== SM 18:1;O2/18:4 ==

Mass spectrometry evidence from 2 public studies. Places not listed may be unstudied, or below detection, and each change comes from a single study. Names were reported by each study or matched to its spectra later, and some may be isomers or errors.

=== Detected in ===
* spleen (Myotis lucifugus)  1 study
* spleen (Myotis lucifugus with Pseudogymnoascus destructans)  1 study
* white adipose tissue (Myotis lucifugus)  1 study